# Rattus norvegicus Pak2 – Serine/threonine-protein kinase PAK 2 [Q64303]

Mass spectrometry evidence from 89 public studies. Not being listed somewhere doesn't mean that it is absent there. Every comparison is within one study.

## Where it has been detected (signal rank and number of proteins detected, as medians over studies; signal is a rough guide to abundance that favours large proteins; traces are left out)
- RCS cells — no. 290 of 3400 (1 study)
- INS-1 cells — no. 370 of 5000 (1 study)
- NR8383 cells — no. 360 of 3700 (2 studies, 250 to 480)
- INS-1 832/13 cells — no. 400 of 3200 (1 study)
- spleen — no. 380 of 2600 (1 study)
- primitive heart tube — no. 660 of 7100 (1 study)
- heart primordium — no. 660 of 7200 (1 study)
- astrocytes — no. 590 of 3700 (1 study)
- neurointermediate lobe of pituitary — no. 840 of 7400 (2 studies, 620 to 1100)
- cerebellar white matter — no. 750 of 4900 (1 study)
- INS-1E cells — no. 860 of 6300 (2 studies, 780 to 940)
- oligodendrocyte precursor cells — no. 660 of 3400 (1 study)
- thymus — no. 740 of 3800 (1 study)
- PC12 cells — no. 730 of 3600 (3 studies, 260 to 960)
- cultured neuronal cells — no. 980 of 6300 (1 study)
- cerebellum molecular layer — no. 900 of 5100 (1 study)
- right atrium — no. 960 of 5700 (1 study)
- left atrium — no. 980 of 5600 (1 study)
- trigeminal ganglion — no. 940 of 4800 (1 study)
- lung — no. 980 of 5100 (3 studies, 600 to 1400)
- lateral septum — no. 860 of 3800 (1 study)
- cardiac fibroblasts — no. 740 of 2800 (1 study)
- spinal cord — no. 1100 of 5500 (4 studies, 1000 to 2000)
- R28 cells — no. 970 of 4200 (1 study)
- cardiomyocytes — no. 910 of 3500 (4 studies, 780 to 960)
- submandibular gland — no. 1100 of 4700 (1 study)
- Sertoli cells — no. 1100 of 4400 (1 study)
- left ventricle — no. 1200 of 5400 (1 study)
- right ventricle — no. 1200 of 5300 (1 study)
- bone marrow mesenchymal stromal cells — no. 1600 of 7300 (1 study)
- prostate — no. 1200 of 3900 (1 study)
- C6 cells — no. 700 of 1300 (1 study)
- heart ventricle — no. 910 of 2100 (1 study)
- glomerulus — no. 1600 of 6200 (1 study)
- kidney — no. 1500 of 5100 (5 studies, 960 to 2100)
- ovary — no. 1000 of 2400 (1 study)
- heart — no. 1400 of 4000 (11 studies, middle half 1100 to 1800)
- visual cortex — no. 990 of 1900 (1 study)
- nucleus accumbens — no. 1800 of 5900 (2 studies, 1700 to 1800)
- brain — no. 1300 of 3200 (9 studies, middle half 920 to 1900)
- frontal cortex — no. 1800 of 5800 (2 studies, 1100 to 2400)
- cortical neurons — no. 1600 of 4700 (1 study)
- liver — no. 1400 of 3400 (11 studies, middle half 920 to 1700)
- hippocampus — no. 1700 of 4600 (8 studies, middle half 1600 to 2000)
- cardiomyocyte-neuron co-culture — no. 1300 of 2500 (1 study)
- skeletal muscle — no. 1300 of 2600 (2 studies, 1100 to 1600)
- testis — no. 1400 of 2900 (3 studies, 1200 to 2800)
- kidney tubules — no. 2200 of 5900 (1 study)
- heart left ventricle — no. 1600 of 3300 (4 studies, 1200 to 1800)
- neocortex — no. 1600 of 3300 (1 study)
- medial prefrontal cortex — no. 2100 of 4500 (1 study)
- medial amygdala — no. 2100 of 4500 (1 study)
- spermatocytes — no. 2100 of 4300 (1 study)
- atrial cardiomyocytes — no. 2300 of 4400 (1 study)
- cerebral cortex — no. 2200 of 3900 (1 study)
- spermatids — no. 2300 of 4200 (1 study)

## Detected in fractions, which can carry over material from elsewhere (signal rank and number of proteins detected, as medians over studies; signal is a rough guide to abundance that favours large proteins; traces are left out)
- INS-1E cells, cytoplasm — no. 510 of 6800 (1 study)
- NR8383 cells, culture medium — no. 210 of 780 (1 study)
- PC12 cells, culture medium — no. 500 of 1900 (1 study)
- hippocampus, synaptoneurosomes — no. 870 of 3800 (1 study)

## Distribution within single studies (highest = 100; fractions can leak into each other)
- spleen 100, lung 61, brain 51, kidney 36, down to skeletal muscle 19
- lung 100, skeletal muscle 73, kidney 59, testis 38
- fractions of INS-1E cells: cytoplasm 100, whole 39, nucleus 4, membranes 2

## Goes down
- anti-HMGB1 antibody vs control IgG, intravitreal injection, in retina of Sprague Dawley rats with episcleral vein occlusion-induced elevated intraocular pressure: quantified only in control IgG (n=5)

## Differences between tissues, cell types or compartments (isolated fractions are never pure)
- cytoplasm vs total lysate, in Rattus norvegicus INS-1E cells: 2x higher (n=3)
- membrane fraction vs total lysate, in Rattus norvegicus INS-1E cells: 30x lower (n=3)
- nucleus vs total lysate, in Rattus norvegicus INS-1E cells: 11x lower (n=3)
- liver vs brain, in Rattus norvegicus: 2.3x lower (n=8, technical repeats)
- lung vs kidney, in Rattus norvegicus: 1.6x higher (n=4)
- testis vs kidney, in Rattus norvegicus: 1.5x lower (n=4)

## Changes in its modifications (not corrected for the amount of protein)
- S152 phosphorylation (Q64303): aripiprazole vs untreated, in differentiated rat L6 myotubes: 3.4x higher (n=4)
- S197 phosphorylation (Q64303): aripiprazole vs untreated, in differentiated rat L6 myotubes: 3.2x higher (n=4)